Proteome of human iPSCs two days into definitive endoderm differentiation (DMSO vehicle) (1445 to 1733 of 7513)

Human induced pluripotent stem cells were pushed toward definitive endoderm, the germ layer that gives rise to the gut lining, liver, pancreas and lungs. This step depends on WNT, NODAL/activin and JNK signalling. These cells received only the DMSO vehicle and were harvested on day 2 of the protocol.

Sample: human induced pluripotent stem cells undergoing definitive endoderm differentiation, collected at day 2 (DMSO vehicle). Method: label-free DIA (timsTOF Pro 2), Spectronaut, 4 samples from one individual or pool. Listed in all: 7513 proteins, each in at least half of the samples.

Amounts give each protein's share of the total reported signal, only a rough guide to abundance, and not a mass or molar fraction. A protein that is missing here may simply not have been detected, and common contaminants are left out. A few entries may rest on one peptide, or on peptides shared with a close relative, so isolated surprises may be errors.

1445. SUDS3 Sin3 histone deacetylase corepressor complex component SDS3 [0.011%]
1446. ANP32B Acidic leucine-rich nuclear phosphoprotein 32 family member B [0.011%]
1447. CRTAP Cartilage-associated protein [0.011%]
1448. H3C1 Histone H3.1 [0.011%]
1449. HGS Hepatocyte growth factor-regulated tyrosine kinase substrate [0.011%]
1450. RNPS1 RNA-binding protein with serine-rich domain 1 [0.011%]
1451. MOB1B/MOB1A MOB kinase activator 1B [0.011%]
1452. ACAT1 Acetyl-CoA acetyltransferase, mitochondrial [0.011%]
1453. DFFA DNA fragmentation factor subunit alpha [0.011%]
1454. CCDC124 Coiled-coil domain-containing protein 124 [0.011%]
1455. ERO1A ERO1-like protein alpha [0.011%]
1456. NIF3L1 NIF3-like protein 1 [0.011%]
1457. MRPL19 Large ribosomal subunit protein bL19m [0.011%]
1458. EPB41L2 Band 4.1-like protein 2 [0.011%]
1459. PYGB Glycogen phosphorylase, brain form [0.011%]
1460. USP9Y Ubiquitin carboxyl-terminal hydrolase 9Y [0.011%]
1461. RRP15 RRP15-like protein [0.011%]
1462. QDPR Dihydropteridine reductase [0.011%]
1463. ATP5F1E/ATP5F1EP2 ATP synthase F(1) complex subunit epsilon, mitochondrial [0.011%]
1464. RAB14 Ras-related protein Rab-14 [0.011%]
1465. SRSF12 Serine/arginine-rich splicing factor 12 [0.011%]
1466. TMA7 Translation machinery-associated protein 7 [0.011%]
1467. SRPK2 SRSF protein kinase 2 [0.011%]
1468. UBA6 Ubiquitin-like modifier-activating enzyme 6 [0.011%]
1469. DLD Dihydrolipoyl dehydrogenase, mitochondrial [0.011%]
1470. NUBP2 Cytosolic Fe-S cluster assembly factor NUBP2 [0.011%]
1471. RAP1A Ras-related protein Rap-1A [0.011%]
1472. SEC61A1 Protein transport protein Sec61 subunit alpha isoform 1 [0.011%]
1473. SEC61G Protein transport protein Sec61 subunit gamma [0.011%]
1474. SOD2 Superoxide dismutase [Mn], mitochondrial [0.011%]
1475. L1RE1 LINE-1 retrotransposable element ORF1 protein [0.011%]
1476. HMOX1 Heme oxygenase 1 [0.011%]
1477. SDHB Succinate dehydrogenase [ubiquinone] iron-sulfur subunit, mitochondrial [0.011%]
1478. DAD1 Dolichyl-diphosphooligosaccharide--protein glycosyltransferase subunit DAD1 [0.011%]
1479. PPT1 Palmitoyl-protein thioesterase 1 [0.011%]
1480. ESF1 ESF1 homolog [0.011%]
1481. VPS4B Vacuolar protein sorting-associated protein 4B [0.011%]
1482. PAK2 Serine/threonine-protein kinase PAK 2 [0.011%]
1483. PRPS2 Ribose-phosphate pyrophosphokinase 2 [0.011%]
1484. MYG1 MYG1 exonuclease [0.011%]
1485. UCHL3 Ubiquitin carboxyl-terminal hydrolase isozyme L3 [0.011%]
1486. NAXE NAD(P)H-hydrate epimerase [0.011%]
1487. IST1 IST1 homolog [0.011%]
1488. FEN1 Flap endonuclease 1 [0.011%]
1489. RPE Ribulose-phosphate 3-epimerase [0.011%]
1490. SIN3A Paired amphipathic helix protein Sin3a [0.011%]
1491. LIG1 DNA ligase 1 [0.011%]
1492. NAA35 N-alpha-acetyltransferase 35, NatC auxiliary subunit [0.011%]
1493. ECI1 Enoyl-CoA delta isomerase 1, mitochondrial [0.011%]
1494. HP1BP3 Heterochromatin protein 1-binding protein 3 [0.011%]
1495. FAM3C Protein FAM3C [0.011%]
1496. TRIM71 E3 ubiquitin-protein ligase TRIM71 [0.011%]
1497. TYMS Thymidylate synthase [0.011%]
1498. SLC25A33 Solute carrier family 25 member 33 [0.011%]
1499. PTPN11 Tyrosine-protein phosphatase non-receptor type 11 [0.011%]
1500. CD2AP CD2-associated protein [0.011%]
1501. TM9SF2 Transmembrane 9 superfamily member 2 [0.011%]
1502. REXO2 Oligoribonuclease, mitochondrial [0.011%]
1503. CLIC4 Chloride intracellular channel protein 4 [0.011%]
1504. SORD Sorbitol dehydrogenase [0.011%]
1505. PDE12 2',5'-phosphodiesterase 12 [0.011%]
1506. MARCKS Myristoylated alanine-rich C-kinase substrate [0.011%]
1507. GMPPB Mannose-1-phosphate guanylyltransferase catalytic subunit beta [0.011%]
1508. CPSF1 Cleavage and polyadenylation specificity factor subunit 1 [0.011%]
1509. DSP Desmoplakin [0.011%]
1510. VCPIP1 Deubiquitinating protein VCPIP1 [0.011%]
1511. ATXN2L Ataxin-2-like protein [0.011%]
1512. SNX5 Sorting nexin-5 [0.011%]
1513. DNAJC7 DnaJ homolog subfamily C member 7 [0.01%]
1514. GLS Glutaminase kidney isoform, mitochondrial [0.01%]
1515. YAP1 Transcriptional coactivator YAP1 [0.01%]
1516. MRPS27 Small ribosomal subunit protein mS27 [0.01%]
1517. PGP Glycerol-3-phosphate phosphatase [0.01%]
1518. EIF3J Eukaryotic translation initiation factor 3 subunit J [0.01%]
1519. PTPN23 Tyrosine-protein phosphatase non-receptor type 23 [0.01%]
1520. SERPINE2 Glia-derived nexin [0.01%]
1521. AGA N(4)-(beta-N-acetylglucosaminyl)-L-asparaginase [0.01%]
1522. TIMM50 Mitochondrial import inner membrane translocase subunit TIM50 [0.01%]
1523. PDCD2L Programmed cell death protein 2-like [0.01%]
1524. KIAA1143 Uncharacterized protein KIAA1143 [0.01%]
1525. PPP3CB Serine/threonine-protein phosphatase 2B catalytic subunit beta isoform [0.01%]
1526. TXNDC12 Thioredoxin domain-containing protein 12 [0.01%]
1527. EBNA1BP2 Probable rRNA-processing protein EBP2 [0.01%]
1528. SPART Spartin [0.01%]
1529. DHX36 ATP-dependent DNA/RNA helicase DHX36 [0.01%]
1530. MKI67 Proliferation marker protein Ki-67 [0.01%]
1531. TBCB Tubulin-folding cofactor B [0.01%]
1532. DTYMK Thymidylate kinase [0.01%]
1533. MMP14 Matrix metalloproteinase-14 [0.01%]
1534. ACIN1 Apoptotic chromatin condensation inducer in the nucleus [0.01%]
1535. YES1 Tyrosine-protein kinase Yes [0.01%]
1536. ARMT1 Damage-control phosphatase ARMT1 [0.01%]
1537. NUP37 Nucleoporin Nup37 [0.01%]
1538. APOE Apolipoprotein E [0.01%]
1539. GLMN Glomulin [0.01%]
1540. ATP6AP1 V-type proton ATPase subunit S1 [0.01%]
1541. KIFC1 Kinesin-like protein KIFC1 [0.01%]
1542. OGT UDP-N-acetylglucosamine--peptide N-acetylglucosaminyltransferase 110 kDa subunit [0.01%]
1543. SRP72 Signal recognition particle subunit SRP72 [0.01%]
1544. COPB1 Coatomer subunit beta [0.01%]
1545. SRSF11 Serine/arginine-rich splicing factor 11 [0.01%]
1546. IVNS1ABP Influenza virus NS1A-binding protein [0.01%]
1547. SNRPG Small nuclear ribonucleoprotein G [0.01%]
1548. RBBP5 Retinoblastoma-binding protein 5 [0.01%]
1549. MAGED2 Melanoma-associated antigen D2 [0.01%]
1550. MACROH2A2 Core histone macro-H2A.2 [0.01%]
1551. AP3B1 AP-3 complex subunit beta-1 [0.01%]
1552. PPP1R7 Protein phosphatase 1 regulatory subunit 7 [0.01%]
1553. TSNAX Translin-associated protein X [0.01%]
1554. THOC1 THO complex subunit 1 [0.01%]
1555. SF3B4 Splicing factor 3B subunit 4 [0.01%]
1556. AGO1 Protein argonaute-1 [0.01%]
1557. RRS1 Ribosome biogenesis regulatory protein homolog [0.01%]
1558. COL20A1 Collagen alpha-1(XX) chain [0.01%]
1559. BRD4 Bromodomain-containing protein 4 [0.01%]
1560. SCLY Selenocysteine lyase [0.01%]
1561. ARMC6 Armadillo repeat-containing protein 6 [0.01%]
1562. LITAF Lipopolysaccharide-induced tumor necrosis factor-alpha factor [0.01%]
1563. CAPG Macrophage-capping protein [0.01%]
1564. GIGYF2 GRB10-interacting GYF protein 2 [0.01%]
1565. CLPTM1 Putative lipid scramblase CLPTM1 [0.01%]
1566. LYPLA2 Acyl-protein thioesterase 2 [0.01%]
1567. COX6B1 Cytochrome c oxidase subunit 6B1 [0.01%]
1568. KIF1A Kinesin-like protein KIF1A [0.01%]
1569. GTF3C2 General transcription factor 3C polypeptide 2 [0.01%]
1570. PEF1 Peflin [0.01%]
1571. TNPO3 Transportin-3 [0.01%]
1572. MYL6 Myosin light polypeptide 6 [0.01%]
1573. PPP1R13L RelA-associated inhibitor [0.01%]
1574. DNAJA3 DnaJ homolog subfamily A member 3, mitochondrial [0.01%]
1575. GOLPH3 Golgi phosphoprotein 3 [0.01%]
1576. NUP50 Nuclear pore complex protein Nup50 [0.01%]
1577. ISOC1 Isochorismatase domain-containing protein 1 [0.01%]
1578. DNAJB1 DnaJ homolog subfamily B member 1 [0.01%]
1579. TOMM34 Mitochondrial import receptor subunit TOM34 [0.01%]
1580. LTV1 Protein LTV1 homolog [0.01%]
1581. EIF2D Eukaryotic translation initiation factor 2D [0.01%]
1582. NDUFAF2 NADH dehydrogenase [ubiquinone] 1 alpha subcomplex assembly factor 2 [0.01%]
1583. SELENOH Selenoprotein H [0.01%]
1584. UBR3 E3 ubiquitin-protein ligase UBR3 [0.01%]
1585. ENO3 Beta-enolase [0.01%]
1586. NAPA Alpha-soluble NSF attachment protein [0.01%]
1587. OCIAD1 OCIA domain-containing protein 1 [0.01%]
1588. SERPINB6 Serpin B6 [0.01%]
1589. SCAF4 SR-related and CTD-associated factor 4 [0.01%]
1590. TSC22D4 TSC22 domain family protein 4 [0.01%]
1591. NUP160 Nuclear pore complex protein Nup160 [0.01%]
1592. NSA2 Ribosome biogenesis protein NSA2 homolog [0.01%]
1593. PPDPFL Pancreatic progenitor cell differentiation and proliferation factor-like protein [0.01%]
1594. COLGALT1 Procollagen galactosyltransferase 1 [0.01%]
1595. TRA2A Transformer-2 protein homolog alpha [0.01%]
1596. CLASP2 CLIP-associating protein 2 [0.01%]
1597. GHITM Growth hormone-inducible transmembrane protein [0.01%]
1598. ATP5MK ATP synthase F(0) complex subunit k, mitochondrial [0.01%]
1599. BASP1 Brain acid soluble protein 1 [0.01%]
1600. PHF5A PHD finger-like domain-containing protein 5A [0.01%]
1601. PGM2L1 Glucose 1,6-bisphosphate synthase [0.01%]
1602. RO60 RNA-binding protein RO60 [0.0099%]
1603. EBP 3-beta-hydroxysteroid-Delta(8),Delta(7)-isomerase [0.0099%]
1604. EXOSC2 Exosome complex component RRP4 [0.0099%]
1605. NDUFB10 NADH dehydrogenase [ubiquinone] 1 beta subcomplex subunit 10 [0.0099%]
1606. PTPMT1 Phosphatidylglycerophosphatase and protein-tyrosine phosphatase 1 [0.0099%]
1607. CXADR Coxsackievirus and adenovirus receptor [0.0099%]
1608. TIMM23 Mitochondrial import inner membrane translocase subunit Tim23 [0.0099%]
1609. MRPL13 Large ribosomal subunit protein uL13m [0.0099%]
1610. POLR2B DNA-directed RNA polymerase II subunit RPB2 [0.0099%]
1611. COPZ1 Coatomer subunit zeta-1 [0.0099%]
1612. ATAD1 Outer mitochondrial transmembrane helix translocase [0.0099%]
1613. HNRNPH2 Heterogeneous nuclear ribonucleoprotein H2 [0.0099%]
1614. LAMTOR4 Ragulator complex protein LAMTOR4 [0.0099%]
1615. PXDN Peroxidasin homolog [0.0099%]
1616. DYNC1I2 Cytoplasmic dynein 1 intermediate chain 2 [0.0099%]
1617. STAM2 Signal transducing adapter molecule 2 [0.0099%]
1618. MRPL38 Large ribosomal subunit protein mL38 [0.0099%]
1619. GFUS GDP-L-fucose synthase [0.0099%]
1620. UTP25 U3 small nucleolar RNA-associated protein 25 homolog [0.0099%]
1621. EIF4A2 Eukaryotic initiation factor 4A-II [0.0099%]
1622. CD2BP2 CD2 antigen cytoplasmic tail-binding protein 2 [0.0098%]
1623. UQCRFS1 Cytochrome b-c1 complex subunit Rieske, mitochondrial [0.0098%]
1624. NCKAP1 Nck-associated protein 1 [0.0098%]
1625. PAFAH1B3 Platelet-activating factor acetylhydrolase IB subunit alpha1 [0.0098%]
1626. PLIN3 Perilipin-3 [0.0098%]
1627. THRAP3 Thyroid hormone receptor-associated protein 3 [0.0098%]
1628. GNPNAT1 Glucosamine 6-phosphate N-acetyltransferase [0.0098%]
1629. SURF4 Surfeit locus protein 4 [0.0098%]
1630. MT1E Metallothionein-1E [0.0098%]
1631. MRPL22 Large ribosomal subunit protein uL22m [0.0098%]
1632. SALL2 Sal-like protein 2 [0.0098%]
1633. ADISSP Adipose-secreted signaling protein [0.0097%]
1634. SLTM SAFB-like transcription modulator [0.0097%]
1635. SYAP1 Synapse-associated protein 1 [0.0097%]
1636. COPS5 COP9 signalosome complex subunit 5 [0.0097%]
1637. GAPVD1 GTPase-activating protein and VPS9 domain-containing protein 1 [0.0097%]
1638. GEMIN4 Gem-associated protein 4 [0.0097%]
1639. LSM2 U6 snRNA-associated Sm-like protein LSm2 [0.0097%]
1640. RTKN Rhotekin [0.0097%]
1641. MTA3 Metastasis-associated protein MTA3 [0.0097%]
1642. HPRT1 Hypoxanthine-guanine phosphoribosyltransferase [0.0097%]
1643. EIF5 Eukaryotic translation initiation factor 5 [0.0097%]
1644. TBL2 Transducin beta-like protein 2 [0.0097%]
1645. GAA Lysosomal alpha-glucosidase [0.0097%]
1646. ATP2B1 Plasma membrane calcium-transporting ATPase 1 [0.0097%]
1647. PPME1 Protein phosphatase methylesterase 1 [0.0097%]
1648. KPNA3 Importin subunit alpha-4 [0.0097%]
1649. TJP1 Tight junction protein 1 [0.0097%]
1650. EIF4G3 Eukaryotic translation initiation factor 4 gamma 3 [0.0097%]
1651. SUCLA2 Succinate--CoA ligase [ADP-forming] subunit beta, mitochondrial [0.0097%]
1652. SRPK1 SRSF protein kinase 1 [0.0097%]
1653. SMNDC1 Survival of motor neuron-related-splicing factor 30 [0.0097%]
1654. ANXA11 Annexin A11 [0.0097%]
1655. PFKP ATP-dependent 6-phosphofructokinase, platelet type [0.0097%]
1656. GPD2 Glycerol-3-phosphate dehydrogenase, mitochondrial [0.0097%]
1657. MYH11 Myosin-11 [0.0097%]
1658. ATG3 Ubiquitin-like-conjugating enzyme ATG3 [0.0097%]
1659. VKORC1 Vitamin K epoxide reductase complex subunit 1 [0.0097%]
1660. LPP Lipoma-preferred partner [0.0096%]
1661. TFAM Transcription factor A, mitochondrial [0.0096%]
1662. DPPA4 Developmental pluripotency-associated protein 4 [0.0096%]
1663. NUP155 Nuclear pore complex protein Nup155 [0.0096%]
1664. CAPZA2 F-actin-capping protein subunit alpha-2 [0.0096%]
1665. RBM3 RNA-binding protein 3 [0.0096%]
1666. XPNPEP1 Xaa-Pro aminopeptidase 1 [0.0096%]
1667. SCRN1 Secernin-1 [0.0096%]
1668. YTHDF3 YTH domain-containing family protein 3 [0.0096%]
1669. RPL26 Large ribosomal subunit protein uL24 [0.0096%]
1670. YME1L1 ATP-dependent zinc metalloprotease YME1L1 [0.0096%]
1671. HSPA14 Heat shock 70 kDa protein 14 [0.0096%]
1672. PDLIM5 PDZ and LIM domain protein 5 [0.0096%]
1673. CUL2 Cullin-2 [0.0095%]
1674. EED Polycomb protein EED [0.0095%]
1675. GAK Cyclin-G-associated kinase [0.0095%]
1676. HADH Hydroxyacyl-coenzyme A dehydrogenase, mitochondrial [0.0095%]
1677. UQCRC1 Cytochrome b-c1 complex subunit 1, mitochondrial [0.0095%]
1678. TIMP3 Metalloproteinase inhibitor 3 [0.0095%]
1679. P3H2 Prolyl 3-hydroxylase 2 [0.0095%]
1680. TTC38 Tetratricopeptide repeat protein 38 [0.0095%]
1681. RFC4 Replication factor C subunit 4 [0.0095%]
1682. RAB1A Ras-related protein Rab-1A [0.0095%]
1683. SPG7 Mitochondrial inner membrane m-AAA protease component paraplegin [0.0095%]
1684. CLPX ATP-dependent clpX-like chaperone, mitochondrial [0.0095%]
1685. MAP4K4 Mitogen-activated protein kinase kinase kinase kinase 4 [0.0095%]
1686. TUBB8 Tubulin beta-8 chain [0.0095%]
1687. TMX3 Protein disulfide-isomerase TMX3 [0.0095%]
1688. UTP18 U3 small nucleolar RNA-associated protein 18 homolog [0.0095%]
1689. MT1A Metallothionein-1A [0.0094%]
1690. KPNA4 Importin subunit alpha-3 [0.0094%]
1691. MRPL43 Large ribosomal subunit protein mL43 [0.0094%]
1692. RAE1 mRNA export factor RAE1 [0.0094%]
1693. COL6A2 Collagen alpha-2(VI) chain [0.0094%]
1694. MRPS31 Small ribosomal subunit protein mS31 [0.0094%]
1695. AKAP12 A-kinase anchor protein 12 [0.0094%]
1696. LCMT1 Leucine carboxyl methyltransferase 1 [0.0094%]
1697. NPLOC4 Nuclear protein localization protein 4 homolog [0.0094%]
1698. UTP4 U3 small nucleolar RNA-associated protein 4 homolog [0.0094%]
1699. PFKM ATP-dependent 6-phosphofructokinase, muscle type [0.0094%]
1700. SRSF10 Serine/arginine-rich splicing factor 10 [0.0094%]
1701. MIS18BP1 Mis18-binding protein 1 [0.0094%]
1702. PLCG1 1-phosphatidylinositol 4,5-bisphosphate phosphodiesterase gamma-1 [0.0094%]
1703. CORO1B Coronin-1B [0.0094%]
1704. VPS29 Vacuolar protein sorting-associated protein 29 [0.0094%]
1705. NDUFA12 NADH dehydrogenase [ubiquinone] 1 alpha subcomplex subunit 12 [0.0094%]
1706. ECHDC1 Ethylmalonyl-CoA decarboxylase [0.0094%]
1707. NDUFS5 NADH dehydrogenase [ubiquinone] iron-sulfur protein 5 [0.0094%]
1708. TGFB1 Transforming growth factor beta-1 proprotein [0.0094%]
1709. NOL7 U3 small nucleolar RNA-associated protein NOL7 [0.0094%]
1710. EXOSC4 Exosome complex component RRP41 [0.0094%]
1711. LYPLAL1 Lysophospholipase-like protein 1 [0.0093%]
1712. RPP30 Ribonuclease P protein subunit p30 [0.0093%]
1713. ELP3 Elongator complex protein 3 [0.0093%]
1714. RRP9 U3 small nucleolar RNA-interacting protein 2 [0.0093%]
1715. DDAH1 N(G),N(G)-dimethylarginine dimethylaminohydrolase 1 [0.0093%]
1716. ERLIN1 Erlin-1 [0.0093%]
1717. MRPL54 Large ribosomal subunit protein mL54 [0.0093%]
1718. EXOSC8 Exosome complex component RRP43 [0.0093%]
1719. RPRD1B Regulation of nuclear pre-mRNA domain-containing protein 1B [0.0093%]
1720. HACD3 Very-long-chain (3R)-3-hydroxyacyl-CoA dehydratase 3 [0.0093%]
1721. KEAP1 Kelch-like ECH-associated protein 1 [0.0093%]
1722. MT-CO2 Cytochrome c oxidase subunit 2 [0.0093%]
1723. FGF13 Fibroblast growth factor 13 [0.0093%]
1724. ARFIP1 Arfaptin-1 [0.0093%]
1725. AGO2 Protein argonaute-2 [0.0093%]
1726. COPS2 COP9 signalosome complex subunit 2 [0.0093%]
1727. TMED4 Transmembrane emp24 domain-containing protein 4 [0.0093%]
1728. DCAF7 DDB1- and CUL4-associated factor 7 [0.0093%]
1729. GNL3 Guanine nucleotide-binding protein-like 3 [0.0093%]
1730. PPP4C Serine/threonine-protein phosphatase 4 catalytic subunit [0.0092%]
1731. STRN Striatin [0.0092%]
1732. PTPN2 Tyrosine-protein phosphatase non-receptor type 2 [0.0092%]
1733. ZCCHC8 Zinc finger CCHC domain-containing protein 8 [0.0092%]